Homo sapiens PSMA4, Proteasome subunit alpha type-4 (entries 1 to 247 of 1236)

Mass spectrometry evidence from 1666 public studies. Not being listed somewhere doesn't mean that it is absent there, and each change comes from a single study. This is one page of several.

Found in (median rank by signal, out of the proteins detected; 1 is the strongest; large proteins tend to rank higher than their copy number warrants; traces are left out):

• cultured adipocytes | #82 of 6000 (1 study)
• retinal pigment epithelium | #140 of 7100 (1 study)
• head and neck squamous cell carcinoma tumor | #170 of 9200 (1 study)
• choroid plexus organoids | #170 of 6300 (1 study)
• HCC1937 cells | #150 of 4100 (1 study)
• differentiated neurons | #140 of 3200 (1 study)
• HEK293 Flp-In cells | #240 of 8400 (1 study)
• DKFZ-BT40 cells | #200 of 5600 (1 study)
• KM12SM cells | #220 of 6700 (1 study)
• iPSC-derived dopaminergic neurons | #250 of 8800 (1 study)
• lymphoma cell lines | #260 of 9100 (1 study)
• QBI-293 cells | #240 of 7000 (1 study)
• skull | #190 of 4200 (2 studies, 170 to 220)
• iPSC-derived midbrain dopaminergic neurons | #260 of 6800 (2 studies, 250 to 260)
• DU145 cells | #250 of 6200 (2 studies, 230 to 270)
• trophectoderm-like cells | #300 of 8600 (1 study)
• Flp-In 293 cells | #280 of 7700 (1 study)
• iPSC-derived midbrain progenitor cells | #270 of 6700 (1 study)
• KM12L4a cells | #250 of 5600 (1 study)
• CHP-212 cells | #150 of 1900 (1 study)
• arterial media | #87 of 670 (1 study)
• stratum corneum | #200 of 3500 (1 study)
• endometrial organoids | #110 of 1100 (1 study)
• medulloblastoma tumor | #320 of 8300 (1 study)
• SK-MEL-2 cells | #290 of 6600 (1 study)
• KM12C cells | #290 of 6800 (1 study)
• SaOS-2 cells | #300 of 7000 (1 study)
• limbal epithelial stem cells | #230 of 4100 (1 study)
• neuroepithelial stem cells | #210 of 3200 (1 study)
• DAOY cells | #290 of 5900 (2 studies, 210 to 360)
• patient-derived tumoroids | #300 of 6600 (1 study)
• DKFZ-BT66 cells | #280 of 5700 (1 study)
• pelvis | #280 of 5400 (1 study)
• vertebra | #290 of 5700 (1 study)
• HAP1 cells | #320 of 7000 (12 studies, middle half 220 to 530)
• iPSC-derived astrocytes (Homo sapiens with JC polyomavirus) | #340 of 7600 (1 study)
• CD4+ CAR-T cells | #280 of 5100 (1 study)
• melanoma | #340 of 7300 (3 studies, 160 to 1000)
• LPS141 cells | #320 of 6600 (1 study)
• T cells | #240 of 3700 (7 studies, 140 to 600)
• LP-1 cells | #360 of 8100 (1 study)
• colorectal adenoma | #290 of 5200 (2 studies, 200 to 380)
• pelvis bone marrow | #300 of 5500 (1 study)
• colon cancer cells | #320 of 6100 (1 study)
• MDA-MB-415 cells | #260 of 4000 (1 study)
• maternal-fetal contact region | #140 of 1200 (1 study)
• SCaBER cells | #300 of 5400 (1 study)
• Merkel cell carcinoma xenograft tumor (Homo sapiens with Mus musculus) | #430 of 11000 (1 study)
• A2780 cells | #330 of 6100 (4 studies, 230 to 420)
• lung adenocarcinoma cells | #320 of 5600 (3 studies, 100 to 340)
• brain organoids (Homo sapiens with Oropouche virus) | #310 of 5200 (1 study)
• MFM223 and MDA-MB-231 cells | #360 of 6900 (1 study)
• glioma stem cells | #360 of 7000 (3 studies, 360 to 390)
• H1299 cells | #370 of 7300 (3 studies, 260 to 650)
• K562 cells | #340 of 5900 (23 studies, middle half 260 to 430)
• intermediate monocytes | #280 of 4100 (1 study)
• mammary epithelial and breast cancer cell lines | #290 of 4300 (1 study)
• A549 cells (Homo sapiens with Simian adenovirus Y25 with Severe acute respiratory syndrome coronavirus 2) | #360 of 6400 (1 study)
• colon goblet cells | #370 of 6800 (1 study)
• neural stem cells | #410 of 8400 (2 studies, 380 to 450)
• SUM159PT cells | #340 of 5600 (5 studies, 210 to 960)
• vertebra bone marrow | #340 of 5400 (1 study)
• neurons | #350 of 5800 (1 study)
• NALM-6 cells | #410 of 8100 (1 study)
• Huh-7 Lunet cells | #240 of 2700 (1 study)
• imBMEP-A cells | #280 of 3500 (1 study)
• A431 cells | #370 of 6200 (4 studies, 210 to 470)
• double-positive cells | #360 of 5800 (1 study)
• OKF6/TERT1 cells | #300 of 4100 (1 study)
• fibroblasts (Homo sapiens with human cytomegalovirus) | #390 of 6600 (1 study)
• Jurkat cells | #360 of 5600 (19 studies, middle half 290 to 430)
• Ramos cells | #320 of 4500 (5 studies, 220 to 390)
• PSN1 cells | #460 of 8900 (1 study)
• IGROV1 cells | #350 of 5200 (1 study)
• cancer-associated fibroblasts | #400 of 6700 (2 studies, 230 to 570)
• gingival fibroblasts (Homo sapiens with Human alphaherpesvirus 1) | #350 of 5200 (1 study)
• Purkinje cells | #290 of 3400 (1 study)
• CD8+ CAR-T cells | #400 of 6400 (1 study)
• skull bone marrow | #330 of 4300 (1 study)
• LS1034 cells | #440 of 7900 (1 study)
• A549 cells (Homo sapiens with Influenza B virus) | #360 of 5300 (1 study)
• gastric tumor tissue | #190 of 1500 (1 study)
• iPSC-derived endothelial cells | #410 of 6700 (1 study)
• CD8+ T cell clones | #270 of 2800 (1 study)
• gastric tumor tissue immune cells | #200 of 1600 (1 study)
• SW480 cells | #410 of 6500 (9 studies, middle half 360 to 450)
• WM239A cells | #430 of 7200 (1 study)
• embryo | #180 of 1200 (1 study)
• T-REx-293 cells | #430 of 7100 (2 studies, 340 to 520)
• iPSC-derived cardiomyocyte differentiation culture | #340 of 4400 (1 study)
• MV4-11 cells | #410 of 6300 (6 studies, 170 to 930)
• induced pluripotent stem cells | #430 of 7000 (20 studies, middle half 390 to 640)
• olfactory neuroepithelial cells | #280 of 2900 (1 study)
• B cells | #280 of 2900 (3 studies, 220 to 950)
• chronic lymphocytic leukemia cells | #320 of 3800 (3 studies, 260 to 350)
• COR-L24 cells | #480 of 8500 (1 study)
• MOLM-13 cells | #370 of 4800 (4 studies, 240 to 870)
• SK-MEL-147 cells | #470 of 8000 (1 study)
• medulloblastoma | #470 of 7700 (2 studies, 300 to 640)
• skin-derived mast cells | #340 of 4100 (1 study)
• cortical plate | #270 of 2600 (1 study)
• induced neurons | #410 of 5900 (5 studies, 200 to 2300)
• epithelial cells | #290 of 2900 (1 study)
• reticulocytes | #180 of 1200 (1 study)
• OECM-1 cells | #440 of 6700 (1 study)
• mature monocyte-derived dendritic cells (Homo sapiens with human herpesvirus 2) | #340 of 3800 (1 study)
• SK-N-BE(2) cells | #440 of 6600 (2 studies, 200 to 680)
• BT-20 cells | #420 of 6000 (2 studies, 240 to 610)
• 143B cells | #370 of 4500 (1 study)
• ES-2 cells | #380 of 4800 (1 study)
• AML cells | #420 of 5800 (4 studies, 290 to 960)
• memory T cells | #410 of 5500 (1 study)
• monocyte-derived mature dendritic cells (Homo sapiens with Human alphaherpesvirus 1) | #340 of 3900 (1 study)
• mobilized peripheral blood CD34+ cells | #500 of 8300 (1 study)
• HT-1080 cells | #390 of 5000 (5 studies, 260 to 860)
• HT-29 cells | #470 of 7100 (6 studies, 350 to 2100)
• HPB-ALL cells | #310 of 3200 (1 study)
• hematopoietic stem cells | #320 of 3500 (1 study)
• MelJuSo cells | #390 of 5000 (2 studies, 290 to 490)
• monocyte-derived mature dendritic cells (Homo sapiens with Human alphaherpesvirus 2) | #340 of 3900 (1 study)
• U1 cells (Homo sapiens with Human immunodeficiency virus 1) | #450 of 6400 (1 study)
• mature monocyte-derived dendritic cells | #340 of 3800 (1 study)
• brain microvascular endothelial cells | #390 of 4900 (5 studies, 340 to 500)
• OPM-2 cells | #500 of 8100 (1 study)
• Panc-1 cells | #420 of 5600 (8 studies, middle half 320 to 470)
• olfactory mucosa | #320 of 3300 (1 study)
• H4 neuroglioma cells | #330 of 3500 (1 study)
• monocyte-derived mature dendritic cells | #350 of 3900 (1 study)
• pheochromocytoma cells | #340 of 3600 (1 study)
• macrophages | #340 of 3600 (2 studies, 180 to 500)
• SiHa cells (Homo sapiens with Human papillomavirus type 16) | #360 of 3900 (1 study)
• pericytes | #460 of 6500 (1 study)
• HEK293 cells | #420 of 5400 (53 studies, middle half 330 to 570)
• jejunal enterocytes | #450 of 6200 (1 study)
• MIA PaCa-2 cells | #410 of 5100 (13 studies, middle half 400 to 540)
• leukemic stem/progenitor cells | #510 of 7800 (1 study)
• bladder cancer cell lines | #400 of 4900 (1 study)
• BT-474 cells | #440 of 5800 (4 studies, 180 to 1200)
• astrocytes | #360 of 4000 (3 studies, 280 to 630)
• CD34+ hematopoietic stem/progenitor cells | #480 of 7000 (1 study)
• JHOC-5 cells | #480 of 6900 (2 studies, 360 to 600)
• MEG-01 cells | #500 of 7300 (2 studies, 470 to 530)
• A375 cells | #440 of 5600 (16 studies, middle half 360 to 540)
• esophageal epithelium | #290 of 2500 (1 study)
• NIH:OVCAR-3 cells | #410 of 4900 (1 study)
• HUVEC | #470 of 6300 (6 studies, 390 to 860)
• cholangiocytes | #510 of 7500 (1 study)
• articular cartilage | #370 of 3800 (2 studies, 330 to 410)
• circulating osteoprogenitor cells | #320 of 2900 (1 study)
• cervical squamous cell carcinoma cells | #470 of 6300 (1 study)
• LNCaP AI cells | #490 of 6700 (1 study)
• metastatic pancreatic ductal adenocarcinoma tumor | #500 of 7000 (1 study)
• cerebral organoids | #440 of 5400 (9 studies, middle half 420 to 520)
• intracranial artery | #120 of 420 (1 study)
• sputum | #260 of 1800 (3 studies, 160 to 790)
• NCI-H2030 cells | #450 of 5600 (2 studies, 300 to 600)
• cultured breast cell line | #500 of 6900 (1 study)
• A549 cells | #470 of 6200 (32 studies, middle half 360 to 620)
• LUHMES cells | #410 of 4700 (2 studies, 360 to 460)
• Ishikawa cells | #440 of 5400 (2 studies, 420 to 470)
• telencephalic organoids | #460 of 5900 (1 study)
• skin organoid epidermis | #510 of 7100 (1 study)
• SUP-T1 cells | #310 of 2700 (2 studies, 270 to 360)
• jejunal enteroids | #500 of 6700 (1 study)
• CHLA-266 cells | #320 of 2700 (1 study)
• NCI-H23 cells | #450 of 5400 (2 studies, 200 to 710)
• 293T cells | #450 of 5400 (2 studies, 330 to 570)
• sperm | #350 of 3300 (8 studies, middle half 130 to 470)
• H226 cells | #340 of 3100 (1 study)
• thyroid gland | #390 of 4000 (3 studies, 260 to 1200)
• AC16 cells | #500 of 6500 (2 studies, 410 to 590)
• 3D bone model | #360 of 3300 (1 study)
• hTERT RPE-1 cells | #520 of 7100 (3 studies, 450 to 1100)
• jejunal mucosa | #500 of 6400 (1 study)
• LM3 cells | #450 of 5300 (1 study)
• HFFF2 cells (Homo sapiens with Human betaherpesvirus 5) | #510 of 6800 (1 study)
• BLM cells | #550 of 7700 (1 study)
• SCC61 cells | #360 of 3300 (1 study)
• RPMI-8226 cells | #500 of 6200 (2 studies, 380 to 600)
• mature monocyte-derived dendritic cells (Homo sapiens with human herpesvirus 1) | #390 of 3800 (1 study)
• OV81.2 cells | #540 of 7200 (1 study)
• HMy2.C1R cells | #560 of 7700 (1 study)
• SK-HEP-1 cells | #380 of 3600 (1 study)
• gastric cancer cell lines | #550 of 7500 (1 study)
• A1847 cells | #420 of 4400 (1 study)
• iPSC-derived astrocytes | #520 of 6800 (4 studies, 400 to 1000)
• RKO cells | #460 of 5200 (9 studies, middle half 310 to 680)
• DLD-1 cells | #390 of 3800 (9 studies, middle half 320 to 450)
• iPSC-derived retinal pigment epithelium | #550 of 7600 (1 study)
• ventricular zone | #320 of 2600 (1 study)
• bone marrow mesenchymal progenitor cells | #370 of 3500 (1 study)
• NCI-H1650 cells | #370 of 3300 (1 study)
• IMR-90 cells | #550 of 7500 (1 study)
• articular chondrocytes | #540 of 7200 (1 study)
• NB1 cells | #580 of 8300 (2 studies, 260 to 910)
• SEM cells | #580 of 8100 (1 study)
• MCF7 cells | #420 of 4200 (35 studies, middle half 290 to 650)
• AGS cells | #470 of 5300 (3 studies, 390 to 530)
• cultured cancer cells | #590 of 8300 (1 study)
• rectal cancer | #410 of 4000 (1 study)
• Panc 10.05 cells | #480 of 5500 (1 study)
• U937 cells | #470 of 5400 (6 studies, 320 to 880)
• 293T cells (Homo sapiens with Severe acute respiratory syndrome coronavirus 2) | #560 of 7600 (1 study)
• HEL cells | #480 of 5500 (1 study)
• PC-3 and PC-3M cells | #340 of 2600 (1 study)
• HCT116 cells | #480 of 5300 (33 studies, middle half 380 to 650)
• A549 cells (Homo sapiens with Influenza A virus) | #550 of 7100 (4 studies, 330 to 740)
• transplanted colon organoids | #450 of 4700 (1 study)
• PC-3 cells | #500 of 5800 (10 studies, middle half 330 to 790)
• SH-SY5Y cells | #550 of 7100 (16 studies, middle half 360 to 800)
• SU.86.86 cells | #590 of 7900 (1 study)
• RD cells | #580 of 7700 (2 studies, 260 to 900)
• HMEC-1 cells | #380 of 3300 (1 study)
• lentoid bodies | #620 of 8700 (1 study)
• VL-17A cells | #520 of 6100 (1 study)
• CD4+CCR6+ T cells | #470 of 5000 (1 study)
• tumor interstitial fluid | #250 of 1400 (2 studies, 230 to 260)
• OVSAHO cells | #470 of 5000 (1 study)
• HUVEC-CS cells | #510 of 5900 (1 study)
• blood neutrophils | #390 of 3500 (10 studies, middle half 360 to 560)
• BEAS-2B cells | #480 of 5100 (2 studies, 340 to 620)
• exocrine pancreas | #510 of 5800 (2 studies, 420 to 610)
• KYSE-270 cells | #610 of 8300 (1 study)
• SW620 cells | #480 of 5000 (6 studies, 320 to 550)
• LOUCY cells | #410 of 3600 (1 study)
• KURAMOCHI cells | #480 of 5100 (1 study)
• 2-cell embryo | #530 of 6100 (1 study)
• primary hepatocytes | #470 of 4900 (3 studies, 420 to 710)
• coronary artery endothelial cells | #420 of 3900 (4 studies, 280 to 1100)
• liver metastasis | #570 of 7000 (1 study)
• WaGa cells (Homo sapiens with Merkel cell polyomavirus) | #440 of 4200 (1 study)
• Huh7 cells (Homo sapiens with SARS coronavirus) | #550 of 6500 (1 study)
• HFFF-TERT fibroblasts | #560 of 6900 (2 studies, 350 to 780)
• ChiPS4 cells | #420 of 3900 (1 study)
• triple-negative breast cancer cells | #330 of 2300 (1 study)
• cartilage chondrocytes | #380 of 3100 (1 study)
• AsPC-1 cells | #430 of 4000 (3 studies, 320 to 520)
• T47D cells | #450 of 4300 (8 studies, middle half 290 to 580)
• A673 cells | #530 of 5900 (2 studies, 460 to 590)
• red blood cells | #160 of 550 (7 studies, 95 to 250)
• Mast97 cells | #640 of 8700 (1 study)
• ALL-SIL cells | #400 of 3300 (1 study)
• peripheral blood leukemia cells | #520 of 5600 (3 studies, 470 to 610)
• SKOV3-IP1 cells | #550 of 6300 (1 study)
• Huh7 cells (Homo sapiens with Poliovirus) | #290 of 1800 (1 study)
• LN-18 cells | #330 of 2300 (1 study)
• bile | #310 of 2000 (2 studies, 260 to 370)